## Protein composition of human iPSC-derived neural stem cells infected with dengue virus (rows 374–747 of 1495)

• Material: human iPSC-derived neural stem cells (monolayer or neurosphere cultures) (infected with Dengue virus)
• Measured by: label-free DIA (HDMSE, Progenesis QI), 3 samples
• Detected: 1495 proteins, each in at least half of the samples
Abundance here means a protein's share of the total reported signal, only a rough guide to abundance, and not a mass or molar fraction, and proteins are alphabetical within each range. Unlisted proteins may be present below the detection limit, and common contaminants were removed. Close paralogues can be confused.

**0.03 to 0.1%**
{"gene": "ABCB8", "description": "Mitochondrial potassium channel ATP-binding subunit"}
{"gene": "ACOT7", "description": "Cytosolic acyl coenzyme A thioester hydrolase"}
{"gene": "ACP1", "description": "Low molecular weight phosphotyrosine protein phosphatase"}
{"gene": "ACTR1A", "description": "Alpha-centractin"}
{"gene": "ACTR3/ACTR3C", "description": "Actin-related protein 3"}
{"gene": "ADK", "description": "Adenosine kinase"}
{"gene": "ALDH18A1", "description": "Delta-1-pyrroline-5-carboxylate synthase"}
{"gene": "AP2A2", "description": "AP-2 complex subunit alpha-2"}
{"gene": "APEX1", "description": "DNA repair nuclease/redox regulator APEX1"}
{"gene": "ARL3", "description": "ADP-ribosylation factor-like protein 3"}
{"gene": "ATAD2", "description": "ATPase family AAA domain-containing protein 2"}
{"gene": "ATP5F1C", "description": "ATP synthase F(1) complex subunit gamma, mitochondrial"}
{"gene": "ATP5F1D", "description": "ATP synthase F(1) complex subunit delta, mitochondrial"}
{"gene": "ATP5MF", "description": "ATP synthase F(0) complex subunit f, mitochondrial"}
{"gene": "ATP5PD", "description": "ATP synthase peripheral stalk subunit d, mitochondrial"}
{"gene": "ATP5PO", "description": "ATP synthase peripheral stalk subunit OSCP, mitochondrial"}
{"gene": "ATXN10", "description": "Ataxin-10"}
{"gene": "BLK", "description": "Tyrosine-protein kinase Blk"}
{"gene": "BLMH", "description": "Bleomycin hydrolase"}
{"gene": "BZW1", "description": "eIF5-mimic protein 2"}
{"gene": "C1QBP", "description": "Complement component 1 Q subcomponent-binding protein, mitochondrial"}
{"gene": "CACNA2D3", "description": "Voltage-dependent calcium channel subunit alpha-2/delta-3"}
{"gene": "CALD1", "description": "Caldesmon"}
{"gene": "CALU", "description": "Calumenin"}
{"gene": "CARM1", "description": "Histone-arginine methyltransferase CARM1"}
{"gene": "CASKIN2", "description": "Caskin-2"}
{"gene": "CASP7", "description": "Caspase-7"}
{"gene": "CBX1", "description": "Chromobox protein homolog 1"}
{"gene": "CBX3", "description": "Chromobox protein homolog 3"}
{"gene": "CCAR2", "description": "Cell cycle and apoptosis regulator protein 2"}
{"gene": "CCDC144A", "description": "Coiled-coil domain-containing protein 144A"}
{"gene": "CCDC28A", "description": "Coiled-coil domain-containing protein 28A"}
{"gene": "CCT5", "description": "T-complex protein 1 subunit epsilon"}
{"gene": "CDC42", "description": "Cell division control protein 42 homolog"}
{"gene": "CDK1", "description": "Cyclin-dependent kinase 1"}
{"gene": "CDK16", "description": "Cyclin-dependent kinase 16"}
{"gene": "CKAP4", "description": "Cytoskeleton-associated protein 4"}
{"gene": "CLIC1/CLIC2", "description": "Chloride intracellular channel protein 1"}
{"gene": "CLIC4", "description": "Chloride intracellular channel protein 4"}
{"gene": "COX5A", "description": "Cytochrome c oxidase subunit 5A, mitochondrial"}
{"gene": "COX6B1", "description": "Cytochrome c oxidase subunit 6B1"}
{"gene": "CPSF6", "description": "Cleavage and polyadenylation specificity factor subunit 6"}
{"gene": "CRABP2", "description": "Cellular retinoic acid-binding protein 2"}
{"gene": "CROCC", "description": "Rootletin"}
{"gene": "CS", "description": "Citrate synthase, mitochondrial"}
{"gene": "CSE1L", "description": "Exportin-2"}
{"gene": "CTBP2", "description": "C-terminal-binding protein 2"}
{"gene": "CTNNB1", "description": "Catenin beta-1"}
{"gene": "CTSD", "description": "Cathepsin D"}
{"gene": "CTTNBP2NL", "description": "CTTNBP2 N-terminal-like protein"}
{"gene": "CUTA", "description": "Protein CutA"}
{"gene": "CYP4F22", "description": "Ultra-long-chain fatty acid omega-hydroxylase"}
{"gene": "DDAH2", "description": "Putative hydrolase DDAH2"}
{"gene": "DDX1", "description": "ATP-dependent RNA helicase DDX1"}
{"gene": "DDX18", "description": "ATP-dependent RNA helicase DDX18"}
{"gene": "DDX39B", "description": "Spliceosome RNA helicase DDX39B"}
{"gene": "DDX3X", "description": "ATP-dependent RNA helicase DDX3X"}
{"gene": "DDX5", "description": "Probable ATP-dependent RNA helicase DDX5"}
{"gene": "DLST", "description": "Dihydrolipoyllysine-residue succinyltransferase component of 2-oxoglutarate dehydrogenase complex, mitochondrial"}
{"gene": "DNAJC8", "description": "DnaJ homolog subfamily C member 8"}
{"gene": "DPYSL4", "description": "Dihydropyrimidinase-related protein 4"}
{"gene": "DSTN", "description": "Destrin"}
{"gene": "DUT", "description": "Deoxyuridine 5'-triphosphate nucleotidohydrolase, mitochondrial"}
{"gene": "DYNC1I2", "description": "Cytoplasmic dynein 1 intermediate chain 2"}
{"gene": "DYNLL1", "description": "Dynein light chain 1, cytoplasmic"}
{"gene": "ECHS1", "description": "Enoyl-CoA hydratase, mitochondrial"}
{"gene": "EFTUD2", "description": "116 kDa U5 small nuclear ribonucleoprotein component"}
{"gene": "EIF2S3B", "description": "Eukaryotic translation initiation factor 2 subunit 3B"}
{"gene": "EIF3CL/EIF3C", "description": "Eukaryotic translation initiation factor 3 subunit C-like protein"}
{"gene": "EIF3G", "description": "Eukaryotic translation initiation factor 3 subunit G"}
{"gene": "EIF3I", "description": "Eukaryotic translation initiation factor 3 subunit I"}
{"gene": "EIF4A2", "description": "Eukaryotic initiation factor 4A-II"}
{"gene": "EIF4E", "description": "Eukaryotic translation initiation factor 4E"}
{"gene": "EIF4G1", "description": "Eukaryotic translation initiation factor 4 gamma 1"}
{"gene": "EIF4G2", "description": "Eukaryotic translation initiation factor 4 gamma 2"}
{"gene": "EIF4H", "description": "Eukaryotic translation initiation factor 4H"}
{"gene": "ELAVL1", "description": "ELAV-like protein 1"}
{"gene": "ENO2", "description": "Gamma-enolase"}
{"gene": "ERH", "description": "Enhancer of rudimentary homolog"}
{"gene": "ERP29", "description": "Endoplasmic reticulum resident protein 29"}
{"gene": "ETF1", "description": "Eukaryotic peptide chain release factor subunit 1"}
{"gene": "ETFA", "description": "Electron transfer flavoprotein subunit alpha, mitochondrial"}
{"gene": "EWSR1", "description": "RNA-binding protein EWS"}
{"gene": "EZR", "description": "Ezrin"}
{"gene": "FABP5/FABP5P3", "description": "Fatty acid-binding protein 5"}
{"gene": "FAM98B", "description": "Protein FAM98B"}
{"gene": "FAU", "description": "Ubiquitin-like FUBI-ribosomal protein eS30 fusion protein"}
{"gene": "FGFR2", "description": "Fibroblast growth factor receptor 2"}
{"gene": "FH", "description": "Fumarate hydratase, mitochondrial"}
{"gene": "FKBP6", "description": "Inactive peptidyl-prolyl cis-trans isomerase FKBP6"}
{"gene": "G3BP1", "description": "Ras GTPase-activating protein-binding protein 1"}
{"gene": "GAPDHS", "description": "Glyceraldehyde-3-phosphate dehydrogenase, testis-specific"}
{"gene": "GARS1", "description": "Glycine--tRNA ligase"}
{"gene": "GART", "description": "Trifunctional purine biosynthetic protein adenosine-3"}
{"gene": "GCSH", "description": "Glycine cleavage system H protein, mitochondrial"}
{"gene": "GDI1", "description": "Rab GDP dissociation inhibitor alpha"}
{"gene": "GLUD1", "description": "Glutamate dehydrogenase 1, mitochondrial"}
{"gene": "GMPS", "description": "GMP synthase [glutamine-hydrolyzing]"}
{"gene": "GNA12", "description": "Guanine nucleotide-binding protein subunit alpha-12"}
{"gene": "GOT2", "description": "Aspartate aminotransferase, mitochondrial"}
{"gene": "GSK3B", "description": "Glycogen synthase kinase-3 beta"}
{"gene": "H2AZ1/H2AZ2", "description": "Histone H2A.Z"}
{"gene": "H2BC11", "description": "Histone H2B type 1-J"}
{"gene": "HACD3", "description": "Very-long-chain (3R)-3-hydroxyacyl-CoA dehydratase 3"}
{"gene": "HADH", "description": "Hydroxyacyl-coenzyme A dehydrogenase, mitochondrial"}
{"gene": "HADHA", "description": "Trifunctional enzyme subunit alpha, mitochondrial"}
{"gene": "HADHB", "description": "Trifunctional enzyme subunit beta, mitochondrial"}
{"gene": "HDAC2/HDAC1", "description": "Histone deacetylase 2"}
{"gene": "HMGCS1", "description": "Hydroxymethylglutaryl-CoA synthase, cytoplasmic"}
{"gene": "HNRNPAB", "description": "Heterogeneous nuclear ribonucleoprotein A/B"}
{"gene": "HNRNPF", "description": "Heterogeneous nuclear ribonucleoprotein F"}
{"gene": "HNRNPUL2", "description": "Heterogeneous nuclear ribonucleoprotein U-like protein 2"}
{"gene": "HP1BP3", "description": "Heterochromatin protein 1-binding protein 3"}
{"gene": "HPCA", "description": "Neuron-specific calcium-binding protein hippocalcin"}
{"gene": "HSD17B10", "description": "3-hydroxyacyl-CoA dehydrogenase type-2"}
{"gene": "HSPA1A/HSPA1B", "description": "Heat shock 70 kDa protein 1A"}
{"gene": "HSPH1", "description": "Heat shock protein 105 kDa"}
{"gene": "IARS1", "description": "Isoleucine--tRNA ligase, cytoplasmic"}
{"gene": "IGF2BP2", "description": "Insulin-like growth factor 2 mRNA-binding protein 2"}
{"gene": "IGF2BP3", "description": "Insulin-like growth factor 2 mRNA-binding protein 3"}
{"gene": "IPO4", "description": "Importin-4"}
{"gene": "IPO5", "description": "Importin-5"}
{"gene": "IPO9", "description": "Importin-9"}
{"gene": "IQCA1L", "description": "IQ and AAA domain-containing protein 1-like"}
{"gene": "JPT1", "description": "Jupiter microtubule associated homolog 1"}
{"gene": "KARS1", "description": "Lysine--tRNA ligase"}
{"gene": "KPNA2", "description": "Importin subunit alpha-1"}
{"gene": "LARS1", "description": "Leucine--tRNA ligase, cytoplasmic"}
{"gene": "LDHAL6A", "description": "L-lactate dehydrogenase A-like 6A"}
{"gene": "LIN28A", "description": "Protein lin-28 homolog A"}
{"gene": "LMAN2", "description": "Vesicular integral-membrane protein VIP36"}
{"gene": "LRPPRC", "description": "Leucine-rich PPR motif-containing protein, mitochondrial"}
{"gene": "LRRC47", "description": "Leucine-rich repeat-containing protein 47"}
{"gene": "LTA4H", "description": "Leukotriene A-4 hydrolase"}
{"gene": "MAPRE1", "description": "Microtubule-associated protein RP/EB family member 1"}
{"gene": "MAT2A", "description": "S-adenosylmethionine synthase isoform type-2"}
{"gene": "MCM6", "description": "DNA replication licensing factor MCM6"}
{"gene": "MCM7", "description": "DNA replication licensing factor MCM7"}
{"gene": "MPO", "description": "Myeloperoxidase"}
{"gene": "MROH9", "description": "Maestro heat-like repeat-containing protein family member 9"}
{"gene": "MSI1", "description": "RNA-binding protein Musashi homolog 1"}
{"gene": "MSN", "description": "Moesin"}
{"gene": "MT-CO2", "description": "Cytochrome c oxidase subunit 2"}
{"gene": "MYH11", "description": "Myosin-11"}
{"gene": "NAA10", "description": "N-alpha-acetyltransferase 10"}
{"gene": "NAP1L4", "description": "Nucleosome assembly protein 1-like 4"}
{"gene": "NCBP1", "description": "Nuclear cap-binding protein subunit 1"}
{"gene": "NDUFAB1", "description": "Acyl carrier protein, mitochondrial"}
{"gene": "NEFM", "description": "Neurofilament medium polypeptide"}
{"gene": "NIPSNAP1", "description": "Protein NipSnap homolog 1"}
{"gene": "NME1", "description": "Nucleoside diphosphate kinase A"}
{"gene": "NME9", "description": "Thioredoxin domain-containing protein 6"}
{"gene": "NPEPPS", "description": "Puromycin-sensitive aminopeptidase"}
{"gene": "NUDT21", "description": "Cleavage and polyadenylation specificity factor subunit 5"}
{"gene": "NUMA1", "description": "Nuclear mitotic apparatus protein 1"}
{"gene": "OTUB1", "description": "Ubiquitin thioesterase OTUB1"}
{"gene": "OTUD7A", "description": "OTU domain-containing protein 7A"}
{"gene": "PABPC1L", "description": "Polyadenylate-binding protein 1-like"}
{"gene": "PABPC4", "description": "Polyadenylate-binding protein 4"}
{"gene": "PAFAH1B2", "description": "Platelet-activating factor acetylhydrolase IB subunit alpha2"}
{"gene": "PARG", "description": "Poly(ADP-ribose) glycohydrolase"}
{"gene": "PEA15", "description": "Astrocytic phosphoprotein PEA-15"}
{"gene": "PFAS", "description": "Phosphoribosylformylglycinamidine synthase"}
{"gene": "PFKM", "description": "ATP-dependent 6-phosphofructokinase, muscle type"}
{"gene": "PFKP", "description": "ATP-dependent 6-phosphofructokinase, platelet type"}
{"gene": "PGRMC1", "description": "Membrane-associated progesterone receptor component 1"}
{"gene": "PHB2/GOLGA8A/GOLGA6A", "description": "Prohibitin-2"}
{"gene": "PHF19", "description": "PHD finger protein 19"}
{"gene": "PKLR", "description": "Pyruvate kinase PKLR"}
{"gene": "PLIN2", "description": "Perilipin-2"}
{"gene": "POR", "description": "NADPH--cytochrome P450 reductase"}
{"gene": "PPA1", "description": "Inorganic pyrophosphatase"}
{"gene": "PPA2", "description": "Inorganic pyrophosphatase 2, mitochondrial"}
{"gene": "PPP2CA/PPP2CB", "description": "Serine/threonine-protein phosphatase 2A catalytic subunit alpha isoform"}
{"gene": "PPP2R2A", "description": "Serine/threonine-protein phosphatase 2A 55 kDa regulatory subunit B alpha isoform"}
{"gene": "PRDX3", "description": "Thioredoxin-dependent peroxide reductase, mitochondrial"}
{"gene": "PRDX4", "description": "Peroxiredoxin-4"}
{"gene": "PRMT1", "description": "Protein arginine N-methyltransferase 1"}
{"gene": "PRPH", "description": "Peripherin"}
{"gene": "PSIP1", "description": "PC4 and SFRS1-interacting protein"}
{"gene": "PSMA2", "description": "Proteasome subunit alpha type-2"}
{"gene": "PSMA4", "description": "Proteasome subunit alpha type-4"}
{"gene": "PSMA5", "description": "Proteasome subunit alpha type-5"}
{"gene": "PSMA6", "description": "Proteasome subunit alpha type-6"}
{"gene": "PSMB1", "description": "Proteasome subunit beta type-1"}
{"gene": "PSMB3", "description": "Proteasome subunit beta type-3"}
{"gene": "PSMB5", "description": "Proteasome subunit beta type-5"}
{"gene": "PSMC2", "description": "26S proteasome regulatory subunit 7"}
{"gene": "PSMC6", "description": "26S proteasome regulatory subunit 10B"}
{"gene": "PSMD1", "description": "26S proteasome non-ATPase regulatory subunit 1"}
{"gene": "PSMD12", "description": "26S proteasome non-ATPase regulatory subunit 12"}
{"gene": "PSMD14", "description": "26S proteasome non-ATPase regulatory subunit 14"}
{"gene": "PSMD2", "description": "26S proteasome non-ATPase regulatory subunit 2"}
{"gene": "PSMD4", "description": "26S proteasome non-ATPase regulatory subunit 4"}
{"gene": "PTPA", "description": "Serine/threonine-protein phosphatase 2A activator"}
{"gene": "QPRT", "description": "Nicotinate-nucleotide pyrophosphorylase [carboxylating]"}
{"gene": "RAB1A", "description": "Ras-related protein Rab-1A"}
{"gene": "RAB2B", "description": "Ras-related protein Rab-2B"}
{"gene": "RAB39A", "description": "Ras-related protein Rab-39A"}
{"gene": "RAB43", "description": "Ras-related protein Rab-43"}
{"gene": "RAB5B", "description": "Ras-related protein Rab-5B"}
{"gene": "RAC1/RAC3/RHOQ/…", "description": "Ras-related C3 botulinum toxin substrate 1"}
{"gene": "RAP1B/RAP1BL/RAP1A", "description": "Ras-related protein Rap-1b"}
{"gene": "RARS1", "description": "Arginine--tRNA ligase, cytoplasmic"}
{"gene": "RASSF8", "description": "Ras association domain-containing protein 8"}
{"gene": "RBBP4", "description": "Histone-binding protein RBBP4"}
{"gene": "RBM39", "description": "RNA-binding protein 39"}
{"gene": "RCC1", "description": "Regulator of chromosome condensation"}
{"gene": "RCN1", "description": "Reticulocalbin-1"}
{"gene": "RDX", "description": "Radixin"}
{"gene": "RPA3", "description": "Replication protein A 14 kDa subunit"}
{"gene": "RPL11", "description": "Large ribosomal subunit protein uL5"}
{"gene": "RPL13", "description": "Large ribosomal subunit protein eL13"}
{"gene": "RPL15", "description": "Large ribosomal subunit protein eL15"}
{"gene": "RPL17", "description": "Large ribosomal subunit protein uL22"}
{"gene": "RPL18A", "description": "Large ribosomal subunit protein eL20"}
{"gene": "RPL26", "description": "Large ribosomal subunit protein uL24"}
{"gene": "RPL27", "description": "Large ribosomal subunit protein eL27"}
{"gene": "RPL27A", "description": "Large ribosomal subunit protein uL15"}
{"gene": "RPL29", "description": "Large ribosomal subunit protein eL29"}
{"gene": "RPL3", "description": "Large ribosomal subunit protein uL3"}
{"gene": "RPL31", "description": "Large ribosomal subunit protein eL31"}
{"gene": "RPL36", "description": "Large ribosomal subunit protein eL36"}
{"gene": "RPL6", "description": "Large ribosomal subunit protein eL6"}
{"gene": "RPL8", "description": "Large ribosomal subunit protein uL2"}
{"gene": "RPL9", "description": "Large ribosomal subunit protein uL6"}
{"gene": "RPLP0", "description": "Large ribosomal subunit protein uL10"}
{"gene": "RPN1", "description": "Dolichyl-diphosphooligosaccharide--protein glycosyltransferase subunit 1"}
{"gene": "RPN2", "description": "Dolichyl-diphosphooligosaccharide--protein glycosyltransferase subunit 2"}
{"gene": "RPS11", "description": "Small ribosomal subunit protein uS17"}
{"gene": "RPS14", "description": "Small ribosomal subunit protein uS11"}
{"gene": "RPS17", "description": "Small ribosomal subunit protein eS17"}
{"gene": "RPS23", "description": "Small ribosomal subunit protein uS12"}
{"gene": "RPS25", "description": "Small ribosomal subunit protein eS25"}
{"gene": "RPS27/RPS27L", "description": "Small ribosomal subunit protein eS27"}
{"gene": "RPS7", "description": "Small ribosomal subunit protein eS7"}
{"gene": "RPS9", "description": "Small ribosomal subunit protein uS4"}
{"gene": "RRM1", "description": "Ribonucleoside-diphosphate reductase large subunit"}
{"gene": "RTN4", "description": "Reticulon-4"}
{"gene": "RUVBL1", "description": "RuvB-like 1"}
{"gene": "SAE1", "description": "SUMO-activating enzyme subunit 1"}
{"gene": "SEC24C", "description": "Protein transport protein Sec24C"}
{"gene": "SEPTIN2", "description": "Septin-2"}
{"gene": "SEPTIN7", "description": "Septin-7"}
{"gene": "SEPTIN9", "description": "Septin-9"}
{"gene": "SERBP1", "description": "SERPINE1 mRNA-binding protein 1"}
{"gene": "SF3A1", "description": "Splicing factor 3A subunit 1"}
{"gene": "SF3A3", "description": "Splicing factor 3A subunit 3"}
{"gene": "SF3B1", "description": "Splicing factor 3B subunit 1"}
{"gene": "SF3B2", "description": "Splicing factor 3B subunit 2"}
{"gene": "SH3BGRL", "description": "Adapter SH3BGRL"}
{"gene": "SHMT2", "description": "Serine hydroxymethyltransferase, mitochondrial"}
{"gene": "SLC25A31", "description": "ADP/ATP translocase 4"}
{"gene": "SLC25A53", "description": "Solute carrier family 25 member 53"}
{"gene": "SLC25A6", "description": "ADP/ATP translocase 3"}
{"gene": "SND1", "description": "Staphylococcal nuclease domain-containing protein 1"}
{"gene": "SNU13", "description": "NHP2-like protein 1"}
{"gene": "SPEG/NKX6-3/SDR42E2/…", "description": "Striated muscle preferentially expressed protein kinase"}
{"gene": "SRI", "description": "Sorcin"}
{"gene": "SRSF9", "description": "Serine/arginine-rich splicing factor 9"}
{"gene": "STAT1", "description": "Signal transducer and activator of transcription 1-alpha/beta"}
{"gene": "STOML2", "description": "Stomatin-like protein 2, mitochondrial"}
{"gene": "STRAP", "description": "Serine-threonine kinase receptor-associated protein"}
{"gene": "SUB1", "description": "Activated RNA polymerase II transcriptional coactivator p15"}
{"gene": "SUPT16H", "description": "FACT complex subunit SPT16"}
{"gene": "SYNCRIP", "description": "Heterogeneous nuclear ribonucleoprotein Q"}
{"gene": "TAGLN", "description": "Transgelin"}
{"gene": "TAGLN3", "description": "Transgelin-3"}
{"gene": "TARDBP", "description": "TAR DNA-binding protein 43"}
{"gene": "TG", "description": "Thyroglobulin"}
{"gene": "TIAL1", "description": "Nucleolysin TIAR"}
{"gene": "TLN1", "description": "Talin-1"}
{"gene": "TMPO", "description": "Lamina-associated polypeptide 2, isoform alpha"}
{"gene": "TNPO1", "description": "Transportin-1"}
{"gene": "TOMM70", "description": "Mitochondrial import receptor subunit TOM70"}
{"gene": "TPR", "description": "Nucleoprotein TPR"}
{"gene": "TRA2B", "description": "Transformer-2 protein homolog beta"}
{"gene": "TUBA3D/TUBA3C/TUBA3E", "description": "Tubulin alpha-3D chain"}
{"gene": "TUBB8", "description": "Tubulin beta-8 chain"}
{"gene": "TXN", "description": "Thioredoxin"}
{"gene": "TXNDC5", "description": "Thioredoxin domain-containing protein 5"}
{"gene": "U2AF2", "description": "Splicing factor U2AF 65 kDa subunit"}
{"gene": "UBE2V1", "description": "Ubiquitin-conjugating enzyme E2 variant 1"}
{"gene": "UGT1A6", "description": "UDP-glucuronosyltransferase 1A6"}
{"gene": "UQCRC2", "description": "Cytochrome b-c1 complex subunit 2, mitochondrial"}
{"gene": "USP5", "description": "Ubiquitin carboxyl-terminal hydrolase 5"}
{"gene": "USP7", "description": "Ubiquitin carboxyl-terminal hydrolase 7"}
{"gene": "VWA8", "description": "von Willebrand factor A domain-containing protein 8"}
{"gene": "WDR1", "description": "WD repeat-containing protein 1"}
{"gene": "YBX1/YBX2/LIN28B", "description": "Y-box-binding protein 1"}

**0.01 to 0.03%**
{"gene_name": "ACSL3/ACSL4", "protein_name": "Fatty acid CoA ligase Acsl3"}
{"gene_name": "AHCYL2", "protein_name": "Adenosylhomocysteinase 3"}
{"gene_name": "AHSA1", "protein_name": "Activator of 90 kDa heat shock protein ATPase homolog 1"}
{"gene_name": "AIFM1", "protein_name": "Apoptosis-inducing factor 1, mitochondrial"}
{"gene_name": "ALDH2", "protein_name": "Aldehyde dehydrogenase, mitochondrial"}
{"gene_name": "ARPC3", "protein_name": "Actin-related protein 2/3 complex subunit 3"}
{"gene_name": "ATP1A1", "protein_name": "Sodium/potassium-transporting ATPase subunit alpha-1"}
{"gene_name": "ATP6V1G1", "protein_name": "V-type proton ATPase subunit G 1"}
{"gene_name": "BCAT1", "protein_name": "Branched-chain-amino-acid aminotransferase, cytosolic"}
{"gene_name": "BSG", "protein_name": "Basigin"}
{"gene_name": "BUB3", "protein_name": "Mitotic checkpoint protein BUB3"}
{"gene_name": "CAND1", "protein_name": "Cullin-associated NEDD8-dissociated protein 1"}
{"gene_name": "CLTCL1", "protein_name": "Clathrin heavy chain 2"}
{"gene_name": "CNPY2", "protein_name": "Protein canopy homolog 2"}
{"gene_name": "COPB1", "protein_name": "Coatomer subunit beta"}
{"gene_name": "COPB2", "protein_name": "Coatomer subunit beta'"}
{"gene_name": "CPT2", "protein_name": "Carnitine O-palmitoyltransferase 2, mitochondrial"}
{"gene_name": "CTNNA1", "protein_name": "Catenin alpha-1"}
{"gene_name": "CTNNA2", "protein_name": "Catenin alpha-2"}
{"gene_name": "CTSB", "protein_name": "Cathepsin B"}
{"gene_name": "DARS1", "protein_name": "Aspartate--tRNA ligase, cytoplasmic"}
{"gene_name": "DNAJA2/PSG6", "protein_name": "DnaJ homolog subfamily A member 2"}
{"gene_name": "DTD1", "protein_name": "D-aminoacyl-tRNA deacylase 1"}
{"gene_name": "DYNC1LI2", "protein_name": "Cytoplasmic dynein 1 light intermediate chain 2"}
{"gene_name": "EIF3B", "protein_name": "Eukaryotic translation initiation factor 3 subunit B"}
{"gene_name": "EIF4B", "protein_name": "Eukaryotic translation initiation factor 4B"}
{"gene_name": "ESD", "protein_name": "S-formylglutathione hydrolase"}
{"gene_name": "FEN1", "protein_name": "Flap endonuclease 1"}
{"gene_name": "FGR", "protein_name": "Tyrosine-protein kinase Fgr"}
{"gene_name": "GAP43", "protein_name": "Neuromodulin"}
{"gene_name": "GBP5", "protein_name": "Guanylate-binding protein 5"}
{"gene_name": "GLOD4", "protein_name": "Glyoxalase domain-containing protein 4"}
{"gene_name": "GNAI2", "protein_name": "Guanine nucleotide-binding protein G(i) subunit alpha-2"}
{"gene_name": "GSN", "protein_name": "Gelsolin"}
{"gene_name": "H1-10", "protein_name": "Histone H1.10"}
{"gene_name": "HMCN2", "protein_name": "Hemicentin-2"}
{"gene_name": "HNRNPDL", "protein_name": "Heterogeneous nuclear ribonucleoprotein D-like"}
{"gene_name": "HOXD10", "protein_name": "Homeobox protein Hox-D10"}
{"gene_name": "HSPA6/HSPA7", "protein_name": "Heat shock 70 kDa protein 6"}
{"gene_name": "KIF5B", "protein_name": "Kinesin-1 heavy chain"}
{"gene_name": "LAMP2", "protein_name": "Lysosome-associated membrane glycoprotein 2"}
{"gene_name": "LAP3", "protein_name": "Cytosol aminopeptidase"}
{"gene_name": "LBR", "protein_name": "Delta(14)-sterol reductase LBR"}
{"gene_name": "LIG1", "protein_name": "DNA ligase 1"}
{"gene_name": "LSM2", "protein_name": "U6 snRNA-associated Sm-like protein LSm2"}
{"gene_name": "MCM3", "protein_name": "DNA replication licensing factor MCM3"}
{"gene_name": "MTPN", "protein_name": "Myotrophin"}
{"gene_name": "NEFH", "protein_name": "Neurofilament heavy polypeptide"}
{"gene_name": "NLRP9", "protein_name": "NACHT, LRR and PYD domains-containing protein 9"}
{"gene_name": "NUTF2", "protein_name": "Nuclear transport factor 2"}
{"gene_name": "PABPN1/PABPN1L", "protein_name": "Polyadenylate-binding protein 2"}
{"gene_name": "PDCD6IP", "protein_name": "Programmed cell death 6-interacting protein"}
{"gene_name": "PPP1CA", "protein_name": "Serine/threonine-protein phosphatase PP1-alpha catalytic subunit"}
{"gene_name": "PRKCG", "protein_name": "Protein kinase C gamma type"}
{"gene_name": "PRPF19", "protein_name": "Pre-mRNA-processing factor 19"}
{"gene_name": "PSMC1", "protein_name": "26S proteasome regulatory subunit 4"}
{"gene_name": "PSMC3", "protein_name": "26S proteasome regulatory subunit 6A"}
{"gene_name": "PSMC4", "protein_name": "26S proteasome regulatory subunit 6B"}
{"gene_name": "PSMC5", "protein_name": "26S proteasome regulatory subunit 8"}
{"gene_name": "PSPC1", "protein_name": "Paraspeckle component 1"}
{"gene_name": "PTBP3", "protein_name": "Polypyrimidine tract-binding protein 3"}
{"gene_name": "QARS1", "protein_name": "Glutamine--tRNA ligase"}
{"gene_name": "QDPR", "protein_name": "Dihydropteridine reductase"}
{"gene_name": "RAB7A", "protein_name": "Ras-related protein Rab-7a"}
{"gene_name": "RAB8A/RAB3B", "protein_name": "Ras-related protein Rab-8A"}
{"gene_name": "RNH1", "protein_name": "Ribonuclease inhibitor"}
{"gene_name": "RO60", "protein_name": "RNA-binding protein RO60"}
{"gene_name": "RPGRIP1L", "protein_name": "Protein fantom"}
{"gene_name": "RPL19", "protein_name": "Large ribosomal subunit protein eL19"}
{"gene_name": "RPS24", "protein_name": "Small ribosomal subunit protein eS24"}
{"gene_name": "RUVBL2", "protein_name": "RuvB-like 2"}
{"gene_name": "SARS1", "protein_name": "Serine--tRNA ligase, cytoplasmic"}
{"gene_name": "SMARCC2/SMARCC1", "protein_name": "SWI/SNF complex subunit SMARCC2"}
{"gene_name": "TANC2", "protein_name": "Protein TANC2"}
{"gene_name": "TBCB", "protein_name": "Tubulin-folding cofactor B"}
{"gene_name": "THOP1", "protein_name": "Thimet oligopeptidase"}
{"gene_name": "TMCO1", "protein_name": "Calcium load-activated calcium channel"}
{"gene_name": "TMX1", "protein_name": "Thioredoxin-related transmembrane protein 1"}
{"gene_name": "TPM1", "protein_name": "Tropomyosin alpha-1 chain"}
{"gene_name": "TRMT10C", "protein_name": "tRNA methyltransferase 10 homolog C"}
{"gene_name": "UBE2M", "protein_name": "NEDD8-conjugating enzyme Ubc12"}
{"gene_name": "XPO1", "protein_name": "Exportin-1"}
{"gene_name": "YBX3", "protein_name": "Y-box-binding protein 3"}
{"gene_name": "YWHAH", "protein_name": "14-3-3 protein eta"}